# Oryza sativa Os01g0736900, Reticulon-like protein

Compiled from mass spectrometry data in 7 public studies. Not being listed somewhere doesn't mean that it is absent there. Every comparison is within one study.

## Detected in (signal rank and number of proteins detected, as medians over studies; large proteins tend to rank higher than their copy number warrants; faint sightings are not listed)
- seed: #440 of 6000 (1 study)
- cultured cells: #450 of 1900 (1 study)
- shoot (Oryza sativa with Rhizoctonia solani): #1100 of 4300 (1 study)
- shoot: #1200 of 4300 (1 study)
- leaf: #1800 of 7500 (3 studies, 1000 to 2700)
- seedling: #2500 of 4200 (1 study)

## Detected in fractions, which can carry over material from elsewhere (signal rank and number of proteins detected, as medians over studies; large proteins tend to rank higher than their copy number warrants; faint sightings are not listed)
- leaf sheath, plasma membrane: #310 of 1900 (1 study)
- etiolated seedling, plasma membrane: #320 of 1500 (1 study)
- shoot, extracellular vesicles: #1100 of 3900 (1 study)

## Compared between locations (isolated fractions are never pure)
- seed vs leaf, in Oryza sativa: 6.2x higher (n=3)